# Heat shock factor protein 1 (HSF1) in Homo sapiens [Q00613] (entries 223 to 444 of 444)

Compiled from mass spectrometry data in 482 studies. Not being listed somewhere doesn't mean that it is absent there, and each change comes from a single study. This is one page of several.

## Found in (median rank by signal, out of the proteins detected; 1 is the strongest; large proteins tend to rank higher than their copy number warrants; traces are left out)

- AsPC-1 cells | no. 3900 of 6700 (1 study)
- testis | no. 3600 of 5700 (1 study)
- SW480 cells | no. 4000 of 6900 (7 studies, 1400 to 5300)
- MOLT-4 cells | no. 3600 of 5600 (2 studies, 3300 to 3800)
- peripheral blood mononuclear cells | no. 3800 of 6500 (2 studies, 3100 to 4500)
- OVSAHO cells | no. 3400 of 5000 (1 study)
- pleura | no. 3600 of 5500 (1 study)
- HMC3 cells | no. 4300 of 8100 (2 studies, 3400 to 5200)
- adrenal gland | no. 4000 of 6900 (2 studies, 3800 to 4100)
- cultured cancer cells | no. 4400 of 8300 (1 study)
- HepG2 cells | no. 4200 of 7700 (11 studies, middle half 3100 to 4500)
- HUVEC | no. 4400 of 8500 (3 studies, 3200 to 4500)
- CaOV3 cells | no. 3400 of 5000 (1 study)
- SK-N-BE(2) cells (Homo sapiens with Human alphaherpesvirus 3) | no. 3600 of 5600 (1 study)
- HPAC cells | no. 3800 of 6100 (1 study)
- osteoblasts | no. 4100 of 7100 (1 study)
- A2780 cells | no. 4200 of 7600 (2 studies, 3300 to 5100)
- kidney tubular epithelial cells | no. 4600 of 9200 (1 study)
- A431 cells | no. 4300 of 8000 (2 studies, 4000 to 4700)
- pericytes (Homo sapiens with Human immunodeficiency virus 1 with Severe acute respiratory syndrome coronavirus 2) | no. 3900 of 6500 (1 study)
- colorectal tumor | no. 4900 of 10000 (1 study)
- cancer cell lines | no. 4100 of 6900 (2 studies, 3600 to 4500)
- lung endothelial cells | no. 4500 of 8500 (1 study)
- kidney endothelial cells | no. 4500 of 8500 (1 study)
- OCI-AML2 cells | no. 3800 of 6100 (1 study)
- KYSE-270 cells | no. 4500 of 8300 (1 study)
- A549 cells (Homo sapiens with Influenza A virus) | no. 4600 of 8800 (2 studies, 4600 to 4700)
- aortic endothelial cells | no. 4600 of 8600 (1 study)
- iPSC-derived neurons | no. 4300 of 7500 (2 studies, 3900 to 4600)
- embryoid bodies | no. 4200 of 7200 (1 study)
- OECM-1 cells | no. 4000 of 6700 (1 study)
- iPSC-derived neuronal cells | no. 4300 of 7600 (1 study)
- luminal progenitor cells | no. 3800 of 5800 (1 study)
- AMO-1 cells | no. 3600 of 5300 (1 study)
- Caco-2 cells (Homo sapiens with Severe acute respiratory syndrome coronavirus 2) | no. 3600 of 5200 (1 study)
- Ewing sarcoma xenograft tumors (Homo sapiens with Mus musculus) | no. 3700 of 5600 (1 study)
- MelJuSo cells | no. 4100 of 6700 (1 study)
- iPSC-derived astrocytes (Homo sapiens with JC polyomavirus) | no. 4300 of 7600 (1 study)
- TIG-3 cells | no. 4100 of 6700 (1 study)
- MDA-MB-468 cells | no. 4100 of 6700 (3 studies, 3300 to 4400)
- tumor | no. 3900 of 6200 (1 study)
- HEK293 cells | no. 4300 of 7300 (21 studies, middle half 3500 to 4500)
- medulloblastoma | no. 4400 of 7700 (2 studies, 3700 to 5100)
- differentiated neural progenitor cells | no. 3900 of 5900 (1 study)
- A549 cells (Homo sapiens with Influenza B virus) | no. 3700 of 5300 (1 study)
- CD34+ hematopoietic stem/progenitor cells | no. 4200 of 7000 (1 study)
- A549 cells (Homo sapiens with Human adenovirus C serotype 5) | no. 3800 of 5600 (1 study)
- HEK293 Flp-In cells | no. 4600 of 8400 (1 study)
- induced pluripotent stem cells | no. 4500 of 7900 (8 studies, middle half 4300 to 4900)
- SW620 cells | no. 4200 of 6800 (3 studies, 3000 to 4200)
- GAMG cells | no. 4400 of 7400 (1 study)
- 293T cells | no. 4500 of 7600 (1 study)
- neural progenitor cells | no. 4400 of 7300 (3 studies, 3200 to 4900)
- liver endothelial cells | no. 4700 of 8400 (1 study)
- SET-2 cells | no. 3900 of 5900 (1 study)
- Huh7 cells | no. 4500 of 7600 (7 studies, 3400 to 5000)
- brain endothelial cells | no. 4700 of 8500 (1 study)
- NCI-H1975 cells | no. 4600 of 7900 (1 study)
- MFM223 and MDA-MB-231 cells | no. 4300 of 6900 (1 study)
- CD8+ CAR-T cells | no. 4100 of 6400 (1 study)
- 293T cells (Homo sapiens with Severe acute respiratory syndrome coronavirus 2) | no. 4500 of 7600 (1 study)
- breast | no. 4000 of 5900 (1 study)
- ovarian clear cell carcinoma cells | no. 4100 of 6100 (1 study)
- VCaP cells | no. 4400 of 7100 (1 study)
- pancreatic islets | no. 4400 of 6900 (1 study)
- blood outgrowth endothelial cells | no. 4800 of 8300 (1 study)
- trophectoderm-like cells | no. 4900 of 8600 (1 study)
- LS174T cells | no. 4100 of 6000 (1 study)
- jejunal enteroids | no. 4300 of 6700 (1 study)
- mesenchymal stem cells | no. 4500 of 7200 (2 studies, 4200 to 4800)
- A673 cells | no. 4200 of 6300 (1 study)
- KBM-7 cells | no. 4600 of 7500 (1 study)
- cerebral organoids | no. 4600 of 7500 (3 studies, 3800 to 5100)
- KM12 cells | no. 4400 of 6700 (1 study)
- foreskin fibroblasts | no. 4600 of 7200 (1 study)
- iPSC-derived cardiac cells | no. 4400 of 6800 (1 study)
- cardiac endothelial cells | no. 4900 of 8400 (1 study)
- exocrine pancreas | no. 4400 of 6700 (1 study)
- A549-hACE2 cells (Homo sapiens with Severe acute respiratory syndrome coronavirus 2) | no. 4400 of 6700 (1 study)
- Ewing sarcoma cells | no. 4700 of 7300 (1 study)
- TEX cells | no. 4500 of 6800 (1 study)
- A549-hACE2 cells | no. 4500 of 6700 (1 study)
- pancreatic neuroendocrine neoplasm | no. 4600 of 7000 (1 study)
- kidney tubulointerstitium | no. 4600 of 6800 (1 study)
- pericytes | no. 4500 of 6500 (1 study)
- U1 cells (Homo sapiens with Human immunodeficiency virus 1) | no. 4500 of 6400 (1 study)
- WM239A cells | no. 4700 of 7200 (1 study)
- medulloblastoma tumor | no. 5100 of 8300 (1 study)
- Huh7 cells (Homo sapiens with Severe acute respiratory syndrome coronavirus 2) | no. 4900 of 7600 (1 study)
- OV81.2 cells | no. 4900 of 7200 (1 study)
- Huh7 cells (Homo sapiens with MERS coronavirus) | no. 4800 of 6900 (1 study)
- induced neurons | no. 5000 of 7600 (3 studies, 4000 to 5500)
- hESC-derived organoids | no. 4900 of 7200 (1 study)
- MD55A3 cells | no. 5100 of 7700 (1 study)
- microglia | no. 4900 of 7200 (1 study)
- BE(2)-C cells | no. 5000 of 7400 (1 study)
- renal proximal tubular epithelial cells | no. 5200 of 7500 (1 study)
- renal proximal tubular epithelial cells (Homo sapiens with BK polyomavirus) | no. 5200 of 7500 (1 study)
- iPSC-derived neural cells | no. 5700 of 8300 (1 study)
- COR-L24 cells | no. 5800 of 8500 (1 study)

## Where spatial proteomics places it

- cytosol | U2OS cells, HEK293 cells, A549 cells
- nucleus | NCI-H1568 cells, NCI-H1975 cells, NCI-H2009 cells
- nucleosol | HCC827 cells, MCF7 cells, NCI-H322 cells

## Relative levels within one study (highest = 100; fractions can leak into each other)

- pleura cancer cell lines 100, haematopoietic and lymphoid cancer cell lines 83, autonomic ganglia cancer cell lines 72, biliary tract cancer cell lines 68, down to central nervous system cancer cell lines 45
- HCC1569 cells 100, HCC1937 cells 83, HCC1187 cells 70, HCC70 cells 60, down to LCC2 cells 52
- HCC1937 cells 100, HCC1599 cells 76, HCC2157 cells 73, MDA-MB-453 cells 66, down to MDA-MB-468 cells 48
- RKO cells 100, HT-29 cells 43, induced pluripotent stem cells 34
- SKM-1 cells 100, KG-1 cells 95, SIG-M5 cells 88, OCI-AML3 cells 88, down to SET-2 cells 30
- SU.86.86 cells 100, TT cells 88, KYSE-270 cells 67, COR-L24 cells 36
- CAL-33 cells 100, SK-N-AS cells 98, Jurkat cells 79, HEK293T cells 50
- skull 100, vertebra 61, pelvis 21
- U2OS cells 100, HCT116 cells 86, RPE1 cells 51, HEK293T cells 47
- SNU-182 cells 100, PH5CH hepatocytes 85, HLE cells 61, Huh7 cells 55, down to PLC/PRF/5 cells 31
- MCF7 cells 100, LPS141 cells 83, NCI-H2030 cells 79, Jurkat cells 68, down to NCI-H1975 cells 48
- Panc 10.05 cells 100, PANC-1 cells 79, SW1990 cells 66, MIA PaCa-2 cells 61, down to HPAC cells 49
- PH5CM-LTb1 cells 100, PH5CH-LTm cells 96, SNU-182 cells 81, PH5CH cells 69, down to PLC/PRF/5 cells 25

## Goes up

- human A1847 ovarian cancer cells | dBET6-resistant vs parental | 1.7× (n=4)
- surgically resected breast tissue from patients with triple-negative breast cancer | triple-negative breast tumor vs matched adjacent non-tumor tissue | 2.1× (n=9)
- FACS-sorted erythroid cells from in vitro differentiation of human CD34+ hematopoietic stem and progenitor cells | late basophilic stage vs proerythroblast/early basophilic stage | 1.6× (n=4)
- FACS-sorted erythroid cells from in vitro differentiation of human CD34+ hematopoietic stem and progenitor cells | polychromatophilic stage vs late basophilic stage | 2.7× (n=4)
- FACS-sorted erythroid cells from in vitro differentiation of human CD34+ hematopoietic stem and progenitor cells | orthochromatic stage vs polychromatophilic stage | 2.8× (n=4)
- laser-microdissected epithelial cells from human fallopian tube lesions and high-grade serous carcinoma | invasive carcinoma vs FOXJ1-negative epithelium | 2.2× (n=6)
- human HEK293T cells | OX40L overexpression vs wild type | 3.4× (n=4)
- hepatic progenitor cells (day 9 of differentiation) derived from human embryonic stem cells | HNF4A DNA-binding domain deletion vs wild type, at day 9 | quantified only in Day 9 DBD mutant (n=4)
- H9 human embryonic stem cells differentiating into induced neurons by NGN2 induction | day 4 vs day 0 of neuronal differentiation | 1.4× (n=2)
- H9 human embryonic stem cells differentiating into induced neurons by NGN2 induction | day 6 vs day 0 of neuronal differentiation | 1.3× (n=2)
- H9 human embryonic stem cells differentiating into induced neurons by NGN2 induction | day 8 vs day 0 of neuronal differentiation | 2× (n=2)
- H9 human embryonic stem cells differentiating into induced neurons by NGN2 induction | day 10 vs day 0 of neuronal differentiation | 1.9× (n=2)
- H9 human embryonic stem cells differentiating into induced neurons by NGN2 induction | day 12 vs day 0 of neuronal differentiation | 1.5× (n=2)
- human induced pluripotent stem cells differentiated into keratinocytes in culture | passage 0 vs day 17 of differentiation | 2.2× (n=5)
- human iPSC-derived (KOLF2.1J) neurons differentiated for 21 days | HSV-1 (MOI 0.1, 5 days) vs mock infection | 3.2× (n=3)
- human iPSC-derived (KOLF2.1J) neurons differentiated for 21 days | HSV-1 (MOI 1, 5 days) vs mock infection | 2.6× (n=3)
- human K029A melanoma cells | chronic BRAF-inhibitor resistant vs parental, both DMSO-treated | 1.3× (n=3)
- lung tissue of non-small cell lung cancer patients | lung tumor vs normal tumor-adjacent tissue | 1.6× (n=25)
- human MCF7 breast cancer cells | tamoxifen-resistant (TAMR) cells with 4-hydroxytamoxifen vs parental cells in normal medium | 1.6× (n=3)
- human SKOV3-IP1 ovarian cancer cells | 500 nM decitabine vs untreated | 1.9× (n=3)
- chromatin fraction of human U2OS ARH3 knockout cells | olaparib vs DMSO, both ARH3 knockout with 90 min H2O2 | 2.7× (n=4)
- chromatin fraction of human U2OS cells | H2O2 (60 min) vs untreated | 5.6× (n=4)
- tissue-engineered human veins | reconditioning with whole blood vs decellularized | 1.7× (n=15)

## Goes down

- primary B cells isolated from human peripheral blood and cultured | EBV infection (14 days) vs uninfected | 1.3× (n=3)
- adipocytes differentiated in culture from stromal vascular fraction cells of human subcutaneous adipose tissue | rosiglitazone vs solvent control | 1.9× (n=7)
- patient-derived GNS166 glioma stem cells cultured as adherent neural stem cell cultures | 5 µM FRB44 vs untreated | 1.5× (n=4)
- human HEK293T cells | MG132 vs DMSO in cysteine-free medium | 2.1× (n=4)
- human HepG2 cells | simvastatin (25 µM, 48 h) vs vehicle control | quantified only in control (n=3, technical repeats)
- human HMC3 microglial cells | narciclasine (24 h) vs DMSO | 1.8× (n=3)
- human HMC3 microglial cells | Torin2 (24 h) vs DMSO | 1.5× (n=3)
- human induced pluripotent stem cells 201B7 vs human dermal fibroblasts HDF1388 in culture | iPSC 201B7 vs parental dermal fibroblasts | 2.5× (n=3)
- human iPSC-derived cardiomyocytes | day 60 vs day 5 of maturation, wild type | 38× (n=3)
- human induced pluripotent stem cells differentiated into keratinocytes in culture | day 17 of differentiation vs day 0 | 2.1× (n=5)
- human KOLF2.1J iPSCs differentiated into neurons in culture | day 7 of neuronal differentiation vs undifferentiated iPSCs | 4.9× (n=5)
- human KOLF2.1J iPSCs differentiated into neurons in culture | day 10 of neuronal differentiation vs undifferentiated iPSCs | 1.9× (n=5)
- human KOLF2.1J iPSCs differentiated into neurons in culture | day 14 of neuronal differentiation vs undifferentiated iPSCs | 1.8× (n=5)
- human KOLF2.1J iPSCs differentiated into neurons in culture | day 21 of neuronal differentiation vs undifferentiated iPSCs | 2.3× (n=5)
- human Ff-I01 iPSCs differentiated into hepatocyte-like cells in 2D culture | day 7 of differentiation vs day 0 iPSCs | 1.4× (n=3)
- human Ff-I01 iPSCs differentiated into hepatocyte-like cells in 2D culture | day 9 of differentiation vs day 0 iPSCs | 1.4× (n=3)
- human Ff-I01 iPSCs differentiated into hepatocyte-like cells in 2D culture | day 11 of differentiation vs day 0 iPSCs | 1.7× (n=3)
- human Ff-I01 iPSCs differentiated into hepatocyte-like cells in 2D culture | day 13 of differentiation vs day 0 iPSCs | 2.4× (n=3); this study has 2 more such comparisons
- human MCF7 breast cancer cells | STARD7 shRNA knockdown vs control shRNA | 2× (n=3)
- human MDA-MB-231 breast cancer cells | palbociclib (7 days) vs DMSO, in serum-containing medium | 1.6× (n=2)
- human MDA-MB-231 breast cancer cells | palbociclib (7 days) vs DMSO, serum-free medium for the last 24 h | 1.4× (n=3)
- human PC3 cells | compound T (48 h) vs DMSO | 1.8× (n=3)
- human ReNcell neural stem cells differentiated into neurons | day 18 vs day 0 of neuronal induction, 2D culture | 1.3× (n=2)
- human RPE1 cells arrested in G1 with palbociclib | palbociclib alone (enlarged) vs palbociclib plus Torin1 for 6 days | 1.4× (n=3)
- in vitro differentiated human SGBS adipocytes | 10 µM TBBPA vs DMSO (8 days) | 1.5× (n=4)

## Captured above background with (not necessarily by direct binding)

- anti-HA pull-downs from human cultured cells arrested in mitosis with nocodazole and treated with BI-2536 | PLK1-3HA pull-down vs control pull-down | 4.8× (n=6)
- streptavidin pull-downs from human HEK293T cells transiently expressing BirA* fusion proteins | BirA*-PHF21A pull-down vs BirA*-NLS | 3.6× (n=3)
- streptavidin pull-downs from human U2OS cell lines stably expressing TurboID constructs | TurboID-PML wild type vs TurboID alone | quantified only in PML WT (n=3)
- streptavidin pull-downs from human U2OS Flp-In T-REx cells expressing TurboID fusions, induced with tetracycline for 24 h | TurboID-TAp53β pull-down vs TurboID alone | quantified only in TAp53β (n=3)
- streptavidin pull-downs from human U2OS Flp-In T-REx cells expressing TurboID fusions, induced with tetracycline for 24 h | TurboID-Δ133p53α pull-down vs TurboID alone | quantified only in Δ133p53α (n=3)
- streptavidin pull-downs from human U2OS Flp-In T-REx cells expressing TurboID fusions, induced with tetracycline for 24 h | TurboID-Δ40p53α pull-down vs TurboID alone | quantified only in Δ40p53α (n=3)

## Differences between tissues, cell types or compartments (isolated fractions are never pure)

- archival FFPE triple-negative breast cancer tissue, laser-microdissected cellular neighborhoods | immune-enriched vs tumor-enriched cellular neighborhood | 1.7× lower (n=4)
- Homo sapiens CD4+ T cells | nucleus vs cytosol, resting cells | 3.4× lower (n=3)
- Homo sapiens CD4+ T cells | membrane/organelle fraction vs cytosol, resting cells | 1.9× lower (n=3)
- laser-microdissected epithelial cells from human fallopian tube lesions and high-grade serous carcinoma | FOXJ1-positive vs FOXJ1-negative epithelium | 1.6× higher (n=25)
- Homo sapiens HEK293F cells | nuclear fraction vs cytoplasmic fraction | 2.1× higher (n=4)
- Homo sapiens | HepG2 cells vs PH5CH hepatocytes | 1.7× lower (n=3)
- human neural stem cells | nucleus vs cytosol | 1.6× lower (n=4)
- Homo sapiens | PC3 vs 22RV1 cells, both vehicle controls in full medium | 2.4× higher (n=2)
- Homo sapiens | RKO cells vs iPSCs | 2.9× higher (n=3)
- Homo sapiens | skull vs pelvis | 4× higher (n=15)

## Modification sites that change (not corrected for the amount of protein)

- S121 phosphorylation (Q00613): human Jurkat T cells | activation for 6 h vs unstimulated | 4.4× lower (n=3)
- S121 phosphorylation (Q00613): human Jurkat T cells | activation for 18 h vs unstimulated | 4× lower (n=3)
- S121 phosphorylation (Q00613): human ML-1 cells | 10% serum (10 min) vs untreated | 13× higher (n=4)
- S291 phosphorylation (Q00613): human skin-derived mast cells cultured from skin | SCF (8 min) vs untreated | 2.3× higher (n=3)
- S291 phosphorylation (Q00613): human skin-derived mast cells cultured from foreskin tissue | SCF (8 min) vs untreated | 2.3× higher (n=3)
- S303 phosphorylation (Q00613): human OVCAR5 ovarian cancer cells | cisplatin for 24 h vs untreated, V5 control cells | 3.8× higher (n=4)
- S303 phosphorylation (Q00613): human OVCAR5 ovarian cancer cells | cisplatin for 24 h vs untreated, V5-CT45 cells | 4.6× higher (n=4)
- S303 phosphorylation (Q00613): human RPE-1 retinal pigment epithelial cells | DYRK1A(WT)-SFB overexpression vs parental | 1.5× higher (n=4)
- S303 phosphorylation (Q00613): human RPE-1 retinal pigment epithelial cells | kinase-dead DYRK1A(K188R)-SFB vs wild-type DYRK1A-SFB overexpression | 1.8× lower (n=4)
- S303 phosphorylation (Q00613): differentiated human SGBS adipocytes at day 12 vs human SGBS preadipocytes | differentiated adipocytes (solvent) vs preadipocytes | 1.9× lower (n=4)
- S303 phosphorylation (Q00613): CMAS knockout THP-1 macrophages stimulated with LPS | lipid-tethered Siglec-9 glycopolypeptide vs vehicle, both with LPS for 5 min | 1.5× lower (n=3)
- S303 and/or S307 phosphorylation (Q00613): human RPE1 epithelial cells | DYRK1B-SFB overexpression (doxycycline, 36 h) vs DYRK1B control line | 1.3× lower (n=2)
- S307 phosphorylation (Q00613): human 59M ovarian cancer cells | CT45 siRNA vs control siRNA, carboplatin | 2.4× higher (n=4)
- S307 phosphorylation (Q00613): human OVCAR5 ovarian cancer cells | cisplatin for 24 h vs untreated, V5 control cells | 4× higher (n=4)
- S307 phosphorylation (Q00613): human OVCAR5 ovarian cancer cells | cisplatin for 24 h vs untreated, V5-CT45 cells | 5× higher (n=4)
- S307 phosphorylation (Q00613): differentiated human SGBS adipocytes at day 12 vs human SGBS preadipocytes | differentiated adipocytes (solvent) vs preadipocytes | 1.6× lower (n=4)
- S314 phosphorylation (Q00613): human cardiac myocytes (HCM) in culture | 10% serum (10 min) vs untreated | 54× lower (n=4)
- S314 phosphorylation (Q00613): human ML-1 cells | 10% serum (10 min) vs untreated | 86× lower (n=4)
- S314 phosphorylation (Q00613): human retinal pigment epithelial cells | USP7 inhibitor (2 h) vs untreated | 2.8× lower (n=3)
- S314 phosphorylation (Q00613): human retinal pigment epithelial cells | USP7 inhibitor (4 h) vs untreated | 3.5× lower (n=2)
- S314 phosphorylation (Q00613): human retinal pigment epithelial cells | okadaic acid vs untreated | 2.2× lower (n=3)
- S326 phosphorylation (Q00613): human DLD-1 cells | 10% serum (10 min) vs untreated | 16× higher (n=4)
- S326 phosphorylation (Q00613): human OVCAR5 ovarian cancer cells | cisplatin for 24 h vs untreated, V5-CT45 cells | 2.7× higher (n=4)
- S344 phosphorylation (Q00613): human ML-1 cells | 10% serum (10 min) vs untreated | 46× higher (n=4)
- S363 phosphorylation (Q00613): human NCI-H358 lung cancer cells | MRTX1257 (24 h) vs DMSO | 1.7× higher (n=4)
- S363 phosphorylation (Q00613): human foreskin fibroblast HFF-1 cells | monkeypox virus infection (24 h) vs mock | 3.1× lower (n=5)
- S363 phosphorylation (Q00613): human MIA PaCa-2 pancreatic cancer cells | MRTX1257 (24 h) vs DMSO | 1.3× higher (n=4)
- S363 phosphorylation (Q00613): human PANC-1 pancreatic carcinoma cells | vvDD-IL2 vaccinia virus infection vs mock | 1.4× lower (n=4)
- S363 phosphorylation (Q00613): human retinal pigment epithelial cells | USP7 inhibitor (2 h) vs untreated | 1.5× lower (n=3)
- S363 phosphorylation (Q00613): human retinal pigment epithelial cells | USP7 inhibitor (4 h) vs untreated | 1.6× lower (n=2)
- S363 phosphorylation (Q00613): human retinal pigment epithelial cells | okadaic acid vs untreated | 1.4× lower (n=3)
- S363 phosphorylation (Q00613): human SW837 colorectal cancer cells | MRTX1257 (24 h) vs DMSO | 1.5× higher (n=4)
- S363 phosphorylation (Q00613): human SW837 colorectal cancer cells | MRTX1257 (72 h) vs DMSO | 1.3× higher (n=4)
- S363 phosphorylation (Q00613): orthotopic xenograft tumours of human HPAF-II pancreatic cancer cells in NSG mice | ETC-159 (56 h) vs vehicle | 4.2× lower (n=5)
- T120 phosphorylation (Q00613): human retinal pigment epithelial cells | okadaic acid vs untreated | 1.6× higher (n=3)
- T323 phosphorylation (Q00613): human HaCaT cells | 10% serum (10 min) vs untreated | 4.1× higher (n=4)
- T357 and/or T369 phosphorylation (Q00613): differentiated human SGBS adipocytes at day 12 vs human SGBS preadipocytes | differentiated adipocytes (solvent) vs preadipocytes | 1.5× higher (n=4)
- T369 phosphorylation (Q00613): human PANC-1 pancreatic carcinoma cells | vvDD-IL2 vaccinia virus infection vs mock | 1.8× lower (n=4)
- T369 phosphorylation (Q00613): human pancreatic ductal adenocarcinoma cells | copanlisib plus subasumstat (24 h) vs vehicle control (24 h) | 2.2× lower (n=3)
- T369 phosphorylation (Q00613): human retinal pigment epithelial cells | USP7 inhibitor (2 h) vs untreated | 1.6× lower (n=3)
- T369 phosphorylation (Q00613): human retinal pigment epithelial cells | USP7 inhibitor (4 h) vs untreated | 1.9× lower (n=2)
- T369 phosphorylation (Q00613): human retinal pigment epithelial cells | okadaic acid vs untreated | 1.5× lower (n=3)